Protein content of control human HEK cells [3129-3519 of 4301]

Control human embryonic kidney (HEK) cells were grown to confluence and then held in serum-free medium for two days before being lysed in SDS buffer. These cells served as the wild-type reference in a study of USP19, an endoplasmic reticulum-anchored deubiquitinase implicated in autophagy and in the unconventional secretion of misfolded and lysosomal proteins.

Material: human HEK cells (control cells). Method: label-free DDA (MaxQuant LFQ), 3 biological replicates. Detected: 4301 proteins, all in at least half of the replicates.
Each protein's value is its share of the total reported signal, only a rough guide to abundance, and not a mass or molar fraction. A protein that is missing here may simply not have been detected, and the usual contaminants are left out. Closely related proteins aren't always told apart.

3129. MED24 [O75448]: 40 ppm
3130. GET4 [Q7L5D6]: 39 ppm
3131. DOHH [Q9BU89]: 39 ppm
3132. PDXDC1 [Q6P996]: 39 ppm
3133. RALY [Q9UKM9]: 39 ppm, found in 2 of 3
3134. ALDH16A1 [Q8IZ83]: 39 ppm
3135. PAK4 [O96013]: 39 ppm
3136. NOL9 [Q5SY16]: 39 ppm, found in 2 of 3
3137. PDE6D [O43924]: 39 ppm
3138. NELFE [P18615]: 39 ppm
3139. MORF4L2 [Q15014]: 39 ppm
3140. FAM118B [Q9BPY3]: 39 ppm
3141. MAPRE2 [Q15555]: 39 ppm
3142. LRBA [P50851]: 39 ppm
3143. SLC25A19 [Q9HC21]: 39 ppm
3144. LARP4B [Q92615]: 39 ppm
3145. GNAI2 [P04899]: 39 ppm
3146. ITGA4 [P13612]: 39 ppm
3147. GINS1 [Q14691]: 39 ppm
3148. ISCA2 [Q86U28]: 39 ppm
3149. TIMM22 [Q9Y584]: 39 ppm, found in 2 of 3
3150. DICER1 [Q9UPY3]: 39 ppm
3151. ACAD8 [Q9UKU7]: 39 ppm
3152. GTF2E1 [P29083]: 39 ppm
3153. CDKN2C [P42773]: 39 ppm
3154. CHUK [O15111]: 39 ppm
3155. ALG12 [Q9BV10]: 39 ppm
3156. ACADVL [P49748]: 39 ppm
3157. RETSAT [Q6NUM9]: 39 ppm
3158. ORC6 [Q9Y5N6]: 39 ppm
3159. NFYC [Q13952]: 39 ppm
3160. VARS2 [Q5ST30]: 39 ppm
3161. ISCU [Q9H1K1]: 39 ppm
3162. VPS4A [Q9UN37]: 39 ppm
3163. C1orf50 [Q9BV19]: 39 ppm
3164. PRKCD [Q05655]: 39 ppm
3165. PELO [Q9BRX2]: 39 ppm
3166. NCAM1 [P13591]: 39 ppm
3167. DDX55 [Q8NHQ9]: 39 ppm
3168. CCDC86 [Q9H6F5]: 39 ppm
3169. OSGEPL1 [Q9H4B0]: 38 ppm
3170. PRORP [O15091]: 38 ppm
3171. POLG2 [Q9UHN1]: 38 ppm
3172. USP36 [Q9P275]: 38 ppm
3173. SMARCAD1 [Q9H4L7]: 38 ppm
3174. HMGCL [P35914]: 38 ppm
3175. MFN2 [O95140]: 38 ppm
3176. GOLIM4 [O00461]: 38 ppm
3177. DUSP9 [Q99956]: 38 ppm
3178. NAGA [P17050]: 38 ppm
3179. FAR1 [Q8WVX9]: 38 ppm, found in 2 of 3
3180. TRUB1 [Q8WWH5]: 38 ppm
3181. UBAC2 [Q8NBM4]: 38 ppm
3182. CFDP1 [Q9UEE9]: 38 ppm
3183. TFB2M [Q9H5Q4]: 38 ppm
3184. CDK5RAP3 [Q96JB5]: 38 ppm
3185. POLR2F [P61218]: 38 ppm
3186. GPAA1 [O43292]: 38 ppm
3187. SCAF4 [O95104]: 38 ppm
3188. FADS1 [O60427]: 38 ppm
3189. TXNDC15 [Q96J42]: 38 ppm
3190. METTL16 [Q86W50]: 38 ppm
3191. THNSL1 [Q8IYQ7]: 38 ppm
3192. BAG3 [O95817]: 38 ppm
3193. PVR [P15151]: 38 ppm
3194. RBM15 [Q96T37]: 38 ppm
3195. NAGK [Q9UJ70]: 38 ppm
3196. PI4KA [P42356]: 38 ppm
3197. GNL3L [Q9NVN8]: 37 ppm
3198. PXMP2 [Q9NR77]: 37 ppm
3199. FAM169A [Q9Y6X4]: 37 ppm
3200. METTL13 [Q8N6R0]: 37 ppm
3201. SMYD5 [Q6GMV2]: 37 ppm
3202. DIAPH2 [O60879]: 37 ppm
3203. MELTF [P08582]: 37 ppm
3204. LANCL2 [Q9NS86]: 37 ppm
3205. PPP1R14C [Q8TAE6]: 37 ppm
3206. SHTN1 [A0MZ66]: 37 ppm
3207. WIZ [O95785]: 37 ppm, found in 2 of 3
3208. CRIPT [Q9P021]: 37 ppm, found in 2 of 3
3209. PYCR3 [Q53H96]: 37 ppm
3210. QSOX2 [Q6ZRP7]: 37 ppm
3211. ELP2 [Q6IA86]: 37 ppm
3212. ZNF346 [Q9UL40]: 37 ppm
3213. POLR3E [Q9NVU0]: 37 ppm
3214. PIP4K2A [P48426]: 37 ppm
3215. TMEM126A [Q9H061]: 37 ppm
3216. ATG7 [O95352]: 37 ppm
3217. NOP53 [Q9NZM5]: 37 ppm
3218. RDH10 [Q8IZV5]: 37 ppm
3219. LPCAT2 [Q7L5N7]: 37 ppm
3220. BLOC1S1 [P78537]: 37 ppm
3221. TNFRSF10B [O14763]: 37 ppm
3222. POMGNT2 [Q8NAT1]: 37 ppm
3223. ATL3 [Q6DD88]: 37 ppm
3224. PIK3R4 [Q99570]: 37 ppm
3225. TRAM1 [Q15629]: 37 ppm
3226. CCDC22 [O60826]: 36 ppm
3227. PNISR [Q8TF01]: 36 ppm
3228. GOLGA2 [Q08379]: 36 ppm
3229. CDIPT [O14735]: 36 ppm
3230. COQ3 [Q9NZJ6]: 36 ppm
3231. NSUN5 [Q96P11]: 36 ppm
3232. KIRREL1 [Q96J84]: 36 ppm, found in 2 of 3
3233. LPP [Q93052]: 36 ppm
3234. WDR4 [P57081]: 36 ppm
3235. KCMF1 [Q9P0J7]: 36 ppm
3236. PARVA [Q9NVD7]: 36 ppm
3237. NDUFA11 [Q86Y39]: 36 ppm
3238. NT5DC3 [Q86UY8]: 36 ppm
3239. SUPT16H [Q9Y5B9]: 36 ppm
3240. DRAP1 [Q14919]: 36 ppm
3241. MACROH2A1 [O75367]: 36 ppm
3242. PSME4 [Q14997]: 36 ppm
3243. EPS15L1 [Q9UBC2]: 36 ppm
3244. SLBP [Q14493]: 36 ppm
3245. RBFOX2/RBFOX1/RBFOX3 [O43251]: 36 ppm
3246. WAPL [Q7Z5K2]: 36 ppm
3247. GPAT4 [Q86UL3]: 36 ppm
3248. UBL4A [P11441]: 36 ppm
3249. AP2A1 [O95782]: 36 ppm
3250. GABARAPL2 [P60520]: 36 ppm
3251. TELO2 [Q9Y4R8]: 36 ppm
3252. CAND2 [O75155]: 36 ppm
3253. CWF19L1 [Q69YN2]: 36 ppm
3254. NPC1 [O15118]: 36 ppm
3255. CDK11B/CDK11A [P21127]: 36 ppm
3256. LGALS3 [P17931]: 36 ppm
3257. ZNF830 [Q96NB3]: 36 ppm
3258. THOC1 [Q96FV9]: 36 ppm
3259. RPS6KA1 [Q15418]: 36 ppm
3260. GTF2E2 [P29084]: 36 ppm
3261. LIN28B [Q6ZN17]: 36 ppm
3262. CUSTOS [Q96C57]: 35 ppm
3263. TSPO [P30536]: 35 ppm
3264. STAT5B/STAT5A [P51692]: 35 ppm
3265. ODR4 [Q5SWX8]: 35 ppm
3266. ERC1 [Q8IUD2]: 35 ppm
3267. GMDS [O60547]: 35 ppm
3268. INPP1 [P49441]: 35 ppm
3269. FAM114A2 [Q9NRY5]: 35 ppm
3270. QSER1 [Q2KHR3]: 35 ppm
3271. PEX3 [P56589]: 35 ppm
3272. RAB3GAP2 [Q9H2M9]: 35 ppm
3273. SLX9 [Q9NSI2]: 35 ppm
3274. CCNT1 [O60563]: 35 ppm
3275. GEMIN6 [Q8WXD5]: 35 ppm, found in 2 of 3
3276. ERCC2 [P18074]: 35 ppm
3277. NECTIN2 [Q92692]: 35 ppm
3278. CDC123 [O75794]: 35 ppm
3279. LLGL1 [Q15334]: 35 ppm
3280. BUD23 [O43709]: 35 ppm
3281. CYP20A1 [Q6UW02]: 35 ppm
3282. CDK6 [Q00534]: 35 ppm
3283. HPCAL1 [P37235]: 35 ppm
3284. GGA2 [Q9UJY4]: 35 ppm
3285. PLAA [Q9Y263]: 35 ppm
3286. CLASP1 [Q7Z460]: 35 ppm
3287. PRKAB1 [Q9Y478]: 35 ppm
3288. TRIP12 [Q14669]: 35 ppm
3289. IRGQ [Q8WZA9]: 35 ppm
3290. TIMELESS [Q9UNS1]: 35 ppm
3291. PIGG [Q5H8A4]: 35 ppm
3292. ARL6IP4 [Q66PJ3]: 35 ppm
3293. EPN1 [Q9Y6I3]: 35 ppm
3294. SPC25 [Q9HBM1]: 35 ppm
3295. ZFP91 [Q96JP5]: 35 ppm
3296. NEFM [P07197]: 35 ppm
3297. USP19 [O94966]: 35 ppm
3298. OTULIN [Q96BN8]: 35 ppm
3299. TRMT5 [Q32P41]: 35 ppm
3300. SETD1A [O15047]: 35 ppm
3301. STRN3 [Q13033]: 35 ppm
3302. KLC3 [Q6P597]: 35 ppm
3303. P3H3 [Q8IVL6]: 35 ppm
3304. NME4 [O00746]: 35 ppm
3305. SAP18 [O00422]: 35 ppm
3306. MRFAP1 [Q9Y605]: 35 ppm, found in 2 of 3
3307. MTIF2 [P46199]: 35 ppm
3308. KIF4A/KIF4B [O95239]: 35 ppm
3309. PRKAR2B [P31323]: 35 ppm
3310. BOP1 [Q14137]: 35 ppm
3311. CDK2AP1 [O14519]: 35 ppm
3312. NUDCD3 [Q8IVD9]: 35 ppm
3313. VPS33A [Q96AX1]: 34 ppm
3314. UBE2Q1 [Q7Z7E8]: 34 ppm
3315. MTMR1 [Q13613]: 34 ppm, found in 2 of 3
3316. SLFN11 [Q7Z7L1]: 34 ppm
3317. ADNP [Q9H2P0]: 34 ppm
3318. TMEM245 [Q9H330]: 34 ppm
3319. SPG7 [Q9UQ90]: 34 ppm
3320. FAM120A [Q9NZB2]: 34 ppm
3321. ABCB1 [P08183]: 34 ppm
3322. CSTF2T [Q9H0L4]: 34 ppm
3323. SASS6 [Q6UVJ0]: 34 ppm
3324. ELP3 [Q9H9T3]: 34 ppm
3325. MSTO1 [Q9BUK6]: 34 ppm
3326. AP1S2 [P56377]: 34 ppm
3327. ATXN2 [Q99700]: 34 ppm
3328. IFT27 [Q9BW83]: 34 ppm
3329. KRT18 [P05783]: 34 ppm
3330. RBM27 [Q9P2N5]: 34 ppm
3331. NUP42 [O15504]: 34 ppm
3332. MTG1 [Q9BT17]: 34 ppm
3333. RELCH [Q9P260]: 34 ppm
3334. ALG11 [Q2TAA5]: 34 ppm
3335. CDCA8 [Q53HL2]: 34 ppm
3336. CERS6 [Q6ZMG9]: 34 ppm
3337. FRG1 [Q14331]: 34 ppm, found in 2 of 3
3338. LTV1 [Q96GA3]: 34 ppm
3339. TSSC4 [Q9Y5U2]: 34 ppm, found in 2 of 3
3340. NRF1 [Q16656]: 34 ppm
3341. OSBPL3 [Q9H4L5]: 34 ppm
3342. GPALPP1 [Q8IXQ4]: 34 ppm
3343. ADAT2 [Q7Z6V5]: 34 ppm
3344. TTI1 [O43156]: 34 ppm
3345. CFAP298 [P57076]: 34 ppm
3346. PLSCR1 [O15162]: 33 ppm, found in 2 of 3
3347. MAP2K4 [P45985]: 33 ppm
3348. COMMD4 [Q9H0A8]: 33 ppm
3349. C5orf22 [Q49AR2]: 33 ppm
3350. MED18 [Q9BUE0]: 33 ppm
3351. TRMT61A [Q96FX7]: 33 ppm, found in 2 of 3
3352. VPS53 [Q5VIR6]: 33 ppm
3353. ACACA [Q13085]: 33 ppm
3354. NCS1 [P62166]: 33 ppm
3355. CHTF18 [Q8WVB6]: 33 ppm
3356. NUDT16 [Q96DE0]: 33 ppm
3357. DHX37 [Q8IY37]: 33 ppm
3358. DPF2 [Q92785]: 33 ppm
3359. AGTRAP [Q6RW13]: 33 ppm
3360. CCS [O14618]: 33 ppm, found in 2 of 3
3361. TMED1 [Q13445]: 33 ppm, found in 2 of 3
3362. UBR1 [Q8IWV7]: 33 ppm
3363. WASL [O00401]: 33 ppm
3364. AACS [Q86V21]: 33 ppm
3365. TIMM17B [O60830]: 33 ppm
3366. STX16 [O14662]: 33 ppm
3367. NDRG2 [Q9UN36]: 33 ppm
3368. PHACTR4 [Q8IZ21]: 33 ppm
3369. VPS18 [Q9P253]: 33 ppm
3370. LZIC [Q8WZA0]: 33 ppm
3371. WIPI2 [Q9Y4P8]: 33 ppm, found in 2 of 3
3372. MT-ND4 [P03905]: 33 ppm, found in 2 of 3
3373. ISG20L2 [Q9H9L3]: 33 ppm
3374. DACH1 [Q9UI36]: 33 ppm
3375. ZC3H18 [Q86VM9]: 33 ppm
3376. CASK [O14936]: 33 ppm
3377. PPP3R1 [P63098]: 33 ppm
3378. MEMO1 [Q9Y316]: 33 ppm
3379. ERCC3 [P19447]: 33 ppm
3380. REPS1 [Q96D71]: 33 ppm
3381. FRA10AC1 [Q70Z53]: 33 ppm
3382. GGT7 [Q9UJ14]: 33 ppm
3383. TJP2 [Q9UDY2]: 33 ppm
3384. ATP6AP2 [O75787]: 33 ppm
3385. CCDC137 [Q6PK04]: 33 ppm
3386. RNGTT [O60942]: 33 ppm
3387. TMEM259 [Q4ZIN3]: 33 ppm
3388. URB2 [Q14146]: 33 ppm
3389. TMED3 [Q9Y3Q3]: 33 ppm
3390. FAHD2B [Q6P2I3]: 32 ppm
3391. NUDT1 [P36639]: 32 ppm, found in 2 of 3
3392. TFDP1 [Q14186]: 32 ppm
3393. SH3BGRL3 [Q9H299]: 32 ppm, found in 2 of 3
3394. COMMD2 [Q86X83]: 32 ppm
3395. CDK13 [Q14004]: 32 ppm
3396. FAM91A1 [Q658Y4]: 32 ppm
3397. SLC7A5 [Q01650]: 32 ppm
3398. RLIG1 [Q8N999]: 32 ppm
3399. FLYWCH2 [Q96CP2]: 32 ppm
3400. STK39 [Q9UEW8]: 32 ppm
3401. SFXN2 [Q96NB2]: 32 ppm
3402. YJU2 [Q9BW85]: 32 ppm
3403. DHX33 [Q9H6R0]: 32 ppm
3404. DMAP1 [Q9NPF5]: 32 ppm
3405. CRLF3 [Q8IUI8]: 32 ppm
3406. ZNF787 [Q6DD87]: 32 ppm
3407. RPS19BP1 [Q86WX3]: 32 ppm
3408. RSRC2 [Q7L4I2]: 32 ppm
3409. EIF2D [P41214]: 32 ppm
3410. GK/GK3 [P32189]: 32 ppm
3411. HDAC6 [Q9UBN7]: 32 ppm
3412. HAUS5 [O94927]: 32 ppm
3413. TPRKB [Q9Y3C4]: 32 ppm
3414. ATF7IP [Q6VMQ6]: 32 ppm
3415. RFT1 [Q96AA3]: 32 ppm, found in 2 of 3
3416. ADAM10 [O14672]: 32 ppm
3417. INTS5 [Q6P9B9]: 32 ppm
3418. C2orf49 [Q9BVC5]: 32 ppm
3419. RABAC1 [Q9UI14]: 32 ppm
3420. ATP6V0A2 [Q9Y487]: 32 ppm
3421. SMAD3/SMAD2 [P84022]: 32 ppm, found in 2 of 3
3422. APP [P05067]: 32 ppm
3423. SCYL2 [Q6P3W7]: 31 ppm
3424. SNIP1 [Q8TAD8]: 31 ppm
3425. SCD [O00767]: 31 ppm, found in 2 of 3
3426. PSME3IP1 [Q9GZU8]: 31 ppm
3427. SDE2 [Q6IQ49]: 31 ppm
3428. COX15 [Q7KZN9]: 31 ppm
3429. GAK [O14976]: 31 ppm
3430. POLG [P54098]: 31 ppm
3431. CIP2A [Q8TCG1]: 31 ppm
3432. LAMC1 [P11047]: 31 ppm
3433. TXNDC9 [O14530]: 31 ppm
3434. RP2 [O75695]: 31 ppm
3435. PTCD1 [O75127]: 31 ppm
3436. CHMP7 [Q8WUX9]: 31 ppm
3437. HS2ST1 [Q7LGA3]: 31 ppm
3438. PTK7 [Q13308]: 31 ppm
3439. INTS1 [Q8N201]: 31 ppm
3440. WDR11 [Q9BZH6]: 31 ppm
3441. RAB4A [P20338]: 31 ppm
3442. HERC4 [Q5GLZ8]: 31 ppm
3443. DDX10 [Q13206]: 31 ppm
3444. C1orf52 [Q8N6N3]: 31 ppm
3445. STAT3 [P40763]: 31 ppm
3446. ERCC5 [P28715]: 31 ppm
3447. GATAD2A [Q86YP4]: 31 ppm
3448. ECSIT [Q9BQ95]: 31 ppm
3449. DLG1 [Q12959]: 31 ppm
3450. RRAGC/RRAGD [Q9HB90]: 31 ppm
3451. PDSS2 [Q86YH6]: 31 ppm
3452. IRAK1 [P51617]: 31 ppm
3453. HMCES [Q96FZ2]: 30 ppm
3454. TRMT6 [Q9UJA5]: 30 ppm
3455. EEFSEC [P57772]: 30 ppm
3456. NOVA2 [Q9UNW9]: 30 ppm
3457. COG7 [P83436]: 30 ppm
3458. ZPR1 [O75312]: 30 ppm
3459. AGPAT4 [Q9NRZ5]: 30 ppm
3460. DCAF8 [Q5TAQ9]: 30 ppm
3461. MVB12A [Q96EY5]: 30 ppm
3462. TBC1D10B [Q4KMP7]: 30 ppm
3463. MAP7D2 [Q96T17]: 30 ppm
3464. SCML2 [Q9UQR0]: 30 ppm
3465. ABI2 [Q9NYB9]: 30 ppm
3466. MEIS2/MEIS1 [O14770]: 30 ppm
3467. MED16 [Q9Y2X0]: 30 ppm
3468. NUSAP1 [Q9BXS6]: 30 ppm
3469. MED15 [Q96RN5]: 30 ppm
3470. VPS72 [Q15906]: 30 ppm, found in 2 of 3
3471. SDHD [O14521]: 30 ppm
3472. PANK4 [Q9NVE7]: 30 ppm
3473. GOLGA5 [Q8TBA6]: 30 ppm, found in 2 of 3
3474. CD109 [Q6YHK3]: 30 ppm
3475. CERT1 [Q9Y5P4]: 30 ppm
3476. SNTB2 [Q13425]: 30 ppm
3477. PURA [Q00577]: 30 ppm
3478. HIGD2A [Q9BW72]: 30 ppm, found in 2 of 3
3479. DTNA [Q9Y4J8]: 30 ppm
3480. NUB1 [Q9Y5A7]: 30 ppm
3481. SRGAP2/SRGAP2C/SRGAP2B [O75044]: 30 ppm
3482. VAC14 [Q08AM6]: 30 ppm
3483. POU2F1/POU2F2/POU2F3 [P14859]: 30 ppm
3484. TLK2 [Q86UE8]: 30 ppm
3485. STAMBP [O95630]: 30 ppm
3486. EP300 [Q09472]: 30 ppm
3487. CCDC90B [Q9GZT6]: 30 ppm
3488. YIPF5 [Q969M3]: 30 ppm, found in 2 of 3
3489. MAP2K7 [O14733]: 30 ppm
3490. SRPK2 [P78362]: 30 ppm
3491. ZC3H8 [Q8N5P1]: 30 ppm
3492. OCRL [Q01968]: 30 ppm
3493. HECTD1 [Q9ULT8]: 30 ppm
3494. CTSA [P10619]: 29 ppm
3495. TMED8 [Q6PL24]: 29 ppm
3496. RUFY1 [Q96T51]: 29 ppm
3497. RACGAP1 [Q9H0H5]: 29 ppm
3498. MCEE [Q96PE7]: 29 ppm, found in 2 of 3
3499. TMUB1 [Q9BVT8]: 29 ppm, found in 2 of 3
3500. LAS1L [Q9Y4W2]: 29 ppm
3501. PRPF38B [Q5VTL8]: 29 ppm
3502. FADS2 [O95864]: 29 ppm
3503. ATG9A [Q7Z3C6]: 29 ppm
3504. EED [O75530]: 29 ppm
3505. RARS2 [Q5T160]: 29 ppm
3506. SPEN [Q96T58]: 29 ppm
3507. VPS26B [Q4G0F5]: 29 ppm
3508. SPOUT1 [Q5T280]: 29 ppm
3509. CANT1 [Q8WVQ1]: 29 ppm, found in 2 of 3
3510. MED22 [Q15528]: 29 ppm
3511. PITHD1 [Q9GZP4]: 29 ppm
3512. SLMAP [Q14BN4]: 29 ppm
3513. NUBP1 [P53384]: 29 ppm
3514. ADGRL2 [O95490]: 29 ppm
3515. CDK7 [P50613]: 29 ppm, found in 2 of 3
3516. ASPSCR1 [Q9BZE9]: 29 ppm
3517. HGH1 [Q9BTY7]: 29 ppm
3518. ARID2 [Q68CP9]: 29 ppm
3519. MPP2 [Q14168]: 29 ppm